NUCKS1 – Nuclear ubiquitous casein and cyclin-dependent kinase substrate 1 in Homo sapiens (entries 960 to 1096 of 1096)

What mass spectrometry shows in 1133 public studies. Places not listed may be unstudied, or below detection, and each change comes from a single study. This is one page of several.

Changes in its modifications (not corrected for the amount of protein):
* S19 phosphorylation (Q9H1E3): cardiac progenitor cell EVs (30 min) vs PBS — human HMEC-1 microvascular endothelial cells — 2.6× higher (n=3)
* S19 phosphorylation (Q9H1E3): imatinib vs untreated in K562 — human K562 chronic myeloid leukemia cells and their imatinib-resistant derivative ImR — 1.7× higher (n=4)
* S19 phosphorylation (Q9H1E3): MRTX1257 (24 h) vs DMSO — human MIA PaCa-2 pancreatic cancer cells — 1.4× higher (n=4)
* S19 phosphorylation (Q9H1E3): 10% serum (10 min) vs untreated — human ML-1 cells — 4.5× higher (n=4)
* S19 phosphorylation (Q9H1E3): okadaic acid vs untreated — human retinal pigment epithelial cells — 1.3× lower (n=3)
* S19 phosphorylation (Q9H1E3): lipid-tethered Siglec-9 glycopolypeptide vs vehicle, both with LPS for 5 min — CMAS knockout THP-1 macrophages stimulated with LPS — 1.4× lower (n=3)
* S19 phosphorylation (Q9H1E3): 10 uM doxorubicin for 60 min vs untreated, control siRNA — nuclear fraction of human U2OS osteosarcoma cells — 26× higher (n=2)
* S204 phosphorylation (Q9H1E3): CT45 siRNA vs control siRNA, untreated — human 59M ovarian cancer cells — 1.6× higher (n=4)
* S204 phosphorylation (Q9H1E3): HBSS starvation (1 h) vs fed DMEM — human A549 cells — 1.8× higher (n=6)
* S204 phosphorylation (Q9H1E3): cisplatin for 24 h vs untreated, V5-CT45 cells — human OVCAR5 ovarian cancer cells — quantified only in CT45 cisplatin 24h (n=4)
* S204 phosphorylation (Q9H1E3): 2 µM rosiglitazone vs solvent control — differentiated human SGBS adipocytes at day 12 — 7.7× higher (n=4)
* S204 phosphorylation (Q9H1E3): 8 days vs 0 min of differentiation — human pluripotent stem cells differentiating into cerebral organoids — 1.4× higher (n=4)
* S204 phosphorylation (Q9H1E3): MRTX1257 (72 h) vs DMSO — human SW837 colorectal cancer cells — 3.5× higher (n=4)
* S214 phosphorylation (Q9H1E3): 10 uM doxorubicin for 60 min vs untreated, control siRNA — nuclear fraction of human A549 lung adenocarcinoma cells — 95× higher (n=2)
* S214 phosphorylation (Q9H1E3): calcium ionophore-derived EVs (30 min) vs PBS — human HMEC-1 microvascular endothelial cells — 2.5× higher (n=3)
* S214 phosphorylation (Q9H1E3): MRTX1257 (24 h) vs DMSO — human MIA PaCa-2 pancreatic cancer cells — 1.3× higher (n=4)
* S214 phosphorylation (Q9H1E3): cisplatin for 24 h vs untreated, V5-CT45 cells — human OVCAR5 ovarian cancer cells — 3.9× higher (n=4)
* S214 phosphorylation (Q9H1E3): USP7 inhibitor (4 h) vs untreated — human retinal pigment epithelial cells — 1.3× lower (n=2)
* S214 phosphorylation (Q9H1E3): okadaic acid vs untreated — human retinal pigment epithelial cells — 1.5× lower (n=3)
* S214 phosphorylation (Q9H1E3): DYRK1B-SFB overexpression (doxycycline, 36 h) vs DYRK1B control line — human RPE1 epithelial cells — 1.3× lower (n=2)
* S214 phosphorylation (Q9H1E3): kinase-dead DYRK1A(K188R)-SFB vs wild-type DYRK1A-SFB overexpression — human RPE-1 retinal pigment epithelial cells — 1.5× higher (n=4)
* S214 phosphorylation (Q9H1E3): differentiated adipocytes (solvent) vs preadipocytes — differentiated human SGBS adipocytes at day 12 vs human SGBS preadipocytes — 3.2× lower (n=4)
* S214 phosphorylation (Q9H1E3): 4 days vs 0 min of differentiation — human pluripotent stem cells differentiating into cerebral organoids — 1.5× higher (n=4)
* S214 phosphorylation (Q9H1E3): 8 days vs 0 min of differentiation — human pluripotent stem cells differentiating into cerebral organoids — 1.4× higher (n=4)
* S214 phosphorylation (Q9H1E3): 10 uM doxorubicin for 60 min vs untreated, control siRNA — nuclear fraction of human U2OS osteosarcoma cells — 43× higher (n=2)
* S223 phosphorylation (Q9H1E3): USP7 inhibitor (4 h) vs untreated — human retinal pigment epithelial cells — 1.6× lower (n=2)
* S223 phosphorylation (Q9H1E3): okadaic acid vs untreated — human retinal pigment epithelial cells — 1.5× lower (n=3)
* S223 phosphorylation (Q9H1E3): 4 days vs 0 min of differentiation — human pluripotent stem cells differentiating into cerebral organoids — 1.7× higher (n=4)
* S223 phosphorylation (Q9H1E3): 8 days vs 0 min of differentiation — human pluripotent stem cells differentiating into cerebral organoids — 1.6× higher (n=4)
* S229 phosphorylation (Q9H1E3): DYRK1A(WT)-SFB overexpression vs parental — human RPE-1 retinal pigment epithelial cells — 1.9× lower (n=4)
* S229 phosphorylation (Q9H1E3): kinase-dead DYRK1A(K188R)-SFB vs wild-type DYRK1A-SFB overexpression — human RPE-1 retinal pigment epithelial cells — 2.3× higher (n=4)
* S234 phosphorylation (Q9H1E3): USP7 inhibitor (4 h) vs untreated — human retinal pigment epithelial cells — 1.5× lower (n=2)
* S234 phosphorylation (Q9H1E3): okadaic acid vs untreated — human retinal pigment epithelial cells — 1.3× lower (n=3)
* S234 phosphorylation (Q9H1E3): DYRK1A(WT)-SFB overexpression vs parental — human RPE-1 retinal pigment epithelial cells — 2.6× lower (n=4)
* S234 phosphorylation (Q9H1E3): kinase-dead DYRK1A(K188R)-SFB vs wild-type DYRK1A-SFB overexpression — human RPE-1 retinal pigment epithelial cells — 2.9× higher (n=4)
* S240 phosphorylation (Q9H1E3): USP7 inhibitor (4 h) vs untreated — human retinal pigment epithelial cells — 1.5× lower (n=2)
* S240 phosphorylation (Q9H1E3): DYRK1A(WT)-SFB overexpression vs parental — human RPE-1 retinal pigment epithelial cells — 2.3× lower (n=4)
* S240 phosphorylation (Q9H1E3): kinase-dead DYRK1A(K188R)-SFB vs wild-type DYRK1A-SFB overexpression — human RPE-1 retinal pigment epithelial cells — 2.9× higher (n=4)
* S30 phosphorylation (Q9H1E3): long-term estrogen-deprived (LTED) vs parental, both serum-starved and unstimulated — human MCF7 breast cancer cells — 11× lower (n=3)
* S30 phosphorylation (Q9H1E3): EGF 5 nM (10 min) vs unstimulated in LTED cells — human MCF7 breast cancer cells — 12× higher (n=3)
* S30 phosphorylation (Q9H1E3): okadaic acid vs untreated — human retinal pigment epithelial cells — 1.8× higher (n=3)
* S30 phosphorylation (Q9H1E3): LB-100 (4 µM, 12 h) vs untreated — human SW-480 colorectal adenocarcinoma cells — 3.7× higher (n=4)
* S50 phosphorylation (Q9H1E3): okadaic acid vs untreated — human retinal pigment epithelial cells — 2.1× higher (n=3)
* S50 phosphorylation (Q9H1E3): DYRK1B-SFB overexpression (doxycycline, 36 h) vs DYRK1B control line — human RPE1 epithelial cells — 1.5× lower (n=2)
* S50 phosphorylation (Q9H1E3): LB-100 (4 µM, 12 h) vs untreated — human SW-480 colorectal adenocarcinoma cells — 3.8× higher (n=4)
* S54 phosphorylation (Q9H1E3): MRTX1257 (24 h) vs DMSO — human NCI-H358 lung cancer cells — 1.4× higher (n=4)
* S54 phosphorylation (Q9H1E3): activation for 15 min vs unstimulated — human Jurkat T cells — 3.5× higher (n=3)
* S54 phosphorylation (Q9H1E3): activation for 6 h vs unstimulated — human Jurkat T cells — 1.7× higher (n=3)
* S54 phosphorylation (Q9H1E3): activation for 18 h vs unstimulated — human Jurkat T cells — 2.8× higher (n=3)
* S54 phosphorylation (Q9H1E3): MRTX1257 (24 h) vs DMSO — human MIA PaCa-2 pancreatic cancer cells — 5.2× higher (n=4)
* S54 phosphorylation (Q9H1E3): USP7 inhibitor (2 h) vs untreated — human retinal pigment epithelial cells — 1.3× higher (n=3)
* S54 phosphorylation (Q9H1E3): MRTX1257 (24 h) vs DMSO — human SW837 colorectal cancer cells — 1.4× higher (n=4)
* S54 phosphorylation (Q9H1E3): MRTX1257 (72 h) vs DMSO — human SW837 colorectal cancer cells — 2.1× higher (n=4)
* S58 phosphorylation (Q9H1E3): cisplatin for 24 h vs untreated, V5-CT45 cells — human OVCAR5 ovarian cancer cells — 6.8× higher (n=4)
* S58 phosphorylation (Q9H1E3): okadaic acid vs untreated — human retinal pigment epithelial cells — 1.6× lower (n=3)
* S58 phosphorylation (Q9H1E3): DYRK1A(WT)-SFB overexpression vs parental — human RPE-1 retinal pigment epithelial cells — 1.4× lower (n=4)
* S58 phosphorylation (Q9H1E3): 2 µM rosiglitazone vs solvent control — differentiated human SGBS adipocytes at day 12 — 9.7× higher (n=4)
* S58 phosphorylation (Q9H1E3): 4 days vs 0 min of differentiation — human pluripotent stem cells differentiating into cerebral organoids — 1.3× higher (n=4)
* S58 phosphorylation (Q9H1E3): MRTX1257 (24 h) vs DMSO — human SW837 colorectal cancer cells — 1.4× higher (n=4)
* S58 phosphorylation (Q9H1E3): MRTX1257 (72 h) vs DMSO — human SW837 colorectal cancer cells — 1.9× higher (n=4)
* S58 phosphorylation (Q9H1E3): SP600125 (10 µM, 48 h) vs DMSO — human U2OS cells — 1.3× higher (n=3)
* S58 phosphorylation (Q9H1E3): 10 uM doxorubicin for 60 min vs untreated, control siRNA — nuclear fraction of human U2OS osteosarcoma cells — 18× higher (n=2)
* S61 phosphorylation (Q9H1E3): activation for 6 h vs unstimulated — human Jurkat T cells — 3.6× higher (n=3)
* S61 phosphorylation (Q9H1E3): MRTX1257 (24 h) vs DMSO — human MIA PaCa-2 pancreatic cancer cells — 1.6× higher (n=4)
* S61 phosphorylation (Q9H1E3): okadaic acid vs untreated — human retinal pigment epithelial cells — 1.6× lower (n=3)
* S61 phosphorylation (Q9H1E3): 2 µM rosiglitazone vs solvent control — differentiated human SGBS adipocytes at day 12 — 12× higher (n=4)
* S61 phosphorylation (Q9H1E3): MRTX1257 (72 h) vs DMSO — human SW837 colorectal cancer cells — 1.9× higher (n=4)
* S61 phosphorylation (Q9H1E3): SP600125 (10 µM, 48 h) vs DMSO — human U2OS cells — 1.3× higher (n=3)
* S73 phosphorylation (Q9H1E3): SARS-CoV-2 infection (24 h) vs mock — human A549-ACE2 cells — 3.9× higher (n=3)
* S73 phosphorylation (Q9H1E3): okadaic acid vs untreated — human retinal pigment epithelial cells — 1.6× lower (n=3)
* S73 phosphorylation (Q9H1E3): 2 µM rosiglitazone vs solvent control — differentiated human SGBS adipocytes at day 12 — 3× lower (n=4)
* S73 phosphorylation (Q9H1E3): 4 days vs 0 min of differentiation — human pluripotent stem cells differentiating into cerebral organoids — 1.6× higher (n=4)
* S73 phosphorylation (Q9H1E3): MRTX1257 (72 h) vs DMSO — human SW837 colorectal cancer cells — 4.7× higher (n=4)
* S75 phosphorylation (Q9H1E3): 10 uM doxorubicin for 60 min vs untreated, control siRNA — nuclear fraction of human A549 lung adenocarcinoma cells — 33× higher (n=2)
* S75 phosphorylation (Q9H1E3): SARS-CoV-2 infection (24 h) vs mock — human A549-ACE2 cells — 3.7× higher (n=3)
* S75 phosphorylation (Q9H1E3): mavacamten vs DMSO control — human cardiac organoids derived from pluripotent stem cells in culture — 26× higher (n=4)
* S75 phosphorylation (Q9H1E3): nifedipine vs DMSO control — human cardiac organoids derived from pluripotent stem cells in culture — 16× higher (n=4)
* S75 phosphorylation (Q9H1E3): USP7 inhibitor (4 h) vs untreated — human retinal pigment epithelial cells — 1.3× lower (n=2)
* S75 phosphorylation (Q9H1E3): okadaic acid vs untreated — human retinal pigment epithelial cells — 1.5× lower (n=3)
* S75 phosphorylation (Q9H1E3): 2 µM rosiglitazone vs solvent control — differentiated human SGBS adipocytes at day 12 — 3× lower (n=4)
* S75 phosphorylation (Q9H1E3): MRTX1257 (24 h) vs DMSO — human SW837 colorectal cancer cells — 2.9× higher (n=4)
* S75 phosphorylation (Q9H1E3): MRTX1257 (72 h) vs DMSO — human SW837 colorectal cancer cells — 3.6× higher (n=4)
* S75 phosphorylation (Q9H1E3): 10 uM doxorubicin for 60 min vs untreated, control siRNA — nuclear fraction of human U2OS osteosarcoma cells — 24× higher (n=2)
* S79 phosphorylation (Q9H1E3): CT45 siRNA vs control siRNA, carboplatin — human 59M ovarian cancer cells — 2× lower (n=4)
* S79 phosphorylation (Q9H1E3): 10 uM doxorubicin for 60 min vs untreated, control siRNA — nuclear fraction of human A549 lung adenocarcinoma cells — 33× higher (n=2)
* S79 phosphorylation (Q9H1E3): mavacamten vs DMSO control — human cardiac organoids derived from pluripotent stem cells in culture — 38× higher (n=4)
* S79 phosphorylation (Q9H1E3): nifedipine vs DMSO control — human cardiac organoids derived from pluripotent stem cells in culture — 23× higher (n=4)
* S79 phosphorylation (Q9H1E3): MRTX1257 (24 h) vs DMSO — human MIA PaCa-2 pancreatic cancer cells — 2.1× higher (n=4)
* S79 phosphorylation (Q9H1E3): brigatinib (2.5 µM, 24 h) vs untreated — human OVCAR-8 ovarian cancer cells — 1.3× higher (n=3)
* S79 phosphorylation (Q9H1E3): USP7 inhibitor (4 h) vs untreated — human retinal pigment epithelial cells — 1.4× lower (n=2)
* S79 phosphorylation (Q9H1E3): okadaic acid vs untreated — human retinal pigment epithelial cells — 1.5× lower (n=3)
* S79 phosphorylation (Q9H1E3): kinase-dead DYRK1A(K188R)-SFB vs wild-type DYRK1A-SFB overexpression — human RPE-1 retinal pigment epithelial cells — 2.5× higher (n=4)
* S79 phosphorylation (Q9H1E3): 2 µM rosiglitazone vs solvent control — differentiated human SGBS adipocytes at day 12 — 3.2× lower (n=4)
* S79 phosphorylation (Q9H1E3): 8 days vs 0 min of differentiation — human pluripotent stem cells differentiating into cerebral organoids — 1.3× higher (n=4)
* S79 phosphorylation (Q9H1E3): MRTX1257 (24 h) vs DMSO — human SW837 colorectal cancer cells — 2.1× higher (n=4)
* S79 phosphorylation (Q9H1E3): MRTX1257 (72 h) vs DMSO — human SW837 colorectal cancer cells — 2.9× higher (n=4)
* S79 phosphorylation (Q9H1E3): 10 uM doxorubicin for 60 min vs untreated, control siRNA — nuclear fraction of human U2OS osteosarcoma cells — 24× higher (n=2)
* T177 phosphorylation (Q9H1E3): USP7 inhibitor (2 h) vs untreated — human retinal pigment epithelial cells — 1.4× lower (n=3)
* T177 phosphorylation (Q9H1E3): USP7 inhibitor (4 h) vs untreated — human retinal pigment epithelial cells — 2.1× lower (n=2)
* T177 phosphorylation (Q9H1E3): okadaic acid vs untreated — human retinal pigment epithelial cells — 1.4× lower (n=3)
* T179 phosphorylation (Q9H1E3): hypoxia and glucose deprivation vs normoxia and glucose-replete — human 5637 bladder cancer cells — 2.8× lower (n=3)
* T179 phosphorylation (Q9H1E3): CT45 siRNA vs control siRNA, untreated — human 59M ovarian cancer cells — 1.7× higher (n=4)
* T179 phosphorylation (Q9H1E3): CT45 siRNA vs control siRNA, carboplatin — human 59M ovarian cancer cells — 1.6× higher (n=4)
* T179 phosphorylation (Q9H1E3): SARS-CoV-2 infection (24 h) vs mock — human A549-ACE2 cells — 1.5× lower (n=3)
* T179 phosphorylation (Q9H1E3): MitoQ vs untreated — human BE(2)-C MYCN-amplified neuroblastoma cells — 2.3× lower (n=3)
* T179 phosphorylation (Q9H1E3): 30 min anti-IgM stimulation vs unstimulated, both with DMSO solvent — human BL-2 Burkitt lymphoma cells — 1.4× lower (n=2)
* T179 phosphorylation (Q9H1E3): orthochromatic stage vs polychromatophilic stage — FACS-sorted erythroid cells from in vitro differentiation of human CD34+ hematopoietic stem and progenitor cells — 4.4× lower (n=4)
* T179 phosphorylation (Q9H1E3): MRTX1257 (24 h) vs DMSO — human NCI-H358 lung cancer cells — 1.4× lower (n=4)
* T179 phosphorylation (Q9H1E3): monkeypox virus infection (12 h) vs mock — human foreskin fibroblast HFF-1 cells — 2× lower (n=5)
* T179 phosphorylation (Q9H1E3): monkeypox virus infection (24 h) vs mock — human foreskin fibroblast HFF-1 cells — 2.1× lower (n=5)
* T179 phosphorylation (Q9H1E3): cardiac progenitor cell EVs (30 min) vs PBS — human HMEC-1 microvascular endothelial cells — 1.6× higher (n=3)
* T179 phosphorylation (Q9H1E3): calcium ionophore-derived EVs (30 min) vs PBS — human HMEC-1 microvascular endothelial cells — 2.6× higher (n=3)
* T179 phosphorylation (Q9H1E3): activation for 15 min vs unstimulated — human Jurkat T cells — 1.6× lower (n=3)
* T179 phosphorylation (Q9H1E3): overnight delay vs direct processing, both snap-frozen — mononuclear cells from acute myeloid leukemia patient blood, snap-frozen — 12× lower (n=2)
* T179 phosphorylation (Q9H1E3): 500 nM HSND80 (24 h) vs DMSO — human MDA-MB-231 breast cancer cells — 2.2× lower (n=4)
* T179 phosphorylation (Q9H1E3): MRTX1257 (24 h) vs DMSO — human MIA PaCa-2 pancreatic cancer cells — 2.1× lower (n=4)
* T179 phosphorylation (Q9H1E3): vvDD-IL2 vaccinia virus infection vs mock — human PANC-1 pancreatic carcinoma cells — 1.9× lower (n=4)
* T179 phosphorylation (Q9H1E3): USP7 inhibitor (4 h) vs untreated — human retinal pigment epithelial cells — 1.5× lower (n=2)
* T179 phosphorylation (Q9H1E3): DYRK1B-SFB overexpression (doxycycline, 36 h) vs DYRK1B control line — human RPE1 epithelial cells — 2.7× lower (n=2)
* T179 phosphorylation (Q9H1E3): DYRK1A(WT)-SFB overexpression vs parental — human RPE-1 retinal pigment epithelial cells — 4.3× lower (n=4)
* T179 phosphorylation (Q9H1E3): kinase-dead DYRK1A(K188R)-SFB vs wild-type DYRK1A-SFB overexpression — human RPE-1 retinal pigment epithelial cells — 3.6× higher (n=4)
* T179 phosphorylation (Q9H1E3): LB-100 (4 µM, 12 h) vs untreated — human SW-480 colorectal adenocarcinoma cells — 1.9× higher (n=4)
* T179 phosphorylation (Q9H1E3): MRTX1257 (72 h) vs DMSO — human SW837 colorectal cancer cells — 1.4× higher (n=4)
* T179 phosphorylation (Q9H1E3): lipid-tethered Siglec-9 glycopolypeptide vs vehicle, both with LPS for 5 min — CMAS knockout THP-1 macrophages stimulated with LPS — 1.3× lower (n=3)
* T179 phosphorylation (Q9H1E3): ionizing irradiation vs untreated, urea lysis — human U2OS osteosarcoma cells — 2.3× lower (n=3)
* T179 phosphorylation (Q9H1E3): ionizing irradiation vs untreated, RNA-Bee lysis — human U2OS osteosarcoma cells — 2.5× lower (n=3)
* T202 phosphorylation (Q9H1E3): CT45 siRNA vs control siRNA, untreated — human 59M ovarian cancer cells — 1.7× higher (n=4)
* T202 phosphorylation (Q9H1E3): CT45 siRNA vs control siRNA, carboplatin — human 59M ovarian cancer cells — 2.1× higher (n=4)
* T202 phosphorylation (Q9H1E3): Salmonella infection (30 min) vs uninfected — human HCT116 cells — 1.7× lower (n=3)
* T202 phosphorylation (Q9H1E3): okadaic acid vs untreated — human retinal pigment epithelial cells — 1.4× lower (n=3)
* T202 phosphorylation (Q9H1E3): 2 µM rosiglitazone vs solvent control — differentiated human SGBS adipocytes at day 12 — quantified only in rosiglitazone (n=4)
* T202 phosphorylation (Q9H1E3): differentiated adipocytes (solvent) vs preadipocytes — differentiated human SGBS adipocytes at day 12 vs human SGBS preadipocytes — quantified only in preadipocytes (n=4)
* T202 phosphorylation (Q9H1E3): MRTX1257 (24 h) vs DMSO — human SW837 colorectal cancer cells — 1.3× higher (n=4)
* T202 phosphorylation (Q9H1E3): MRTX1257 (72 h) vs DMSO — human SW837 colorectal cancer cells — 2.7× higher (n=4)
* T202 and/or S204 phosphorylation (Q9H1E3): calcium ionophore-derived EVs (30 min) vs PBS — human HMEC-1 microvascular endothelial cells — 3.1× higher (n=3)
* T202 and/or S204 phosphorylation (Q9H1E3): activation for 6 h vs unstimulated — human Jurkat T cells — 1.9× lower (n=3)
* Y26 phosphorylation (Q9H1E3): 30 min anti-IgM stimulation vs unstimulated, both with DMSO solvent — human BL-2 Burkitt lymphoma cells — 1.6× higher (n=2)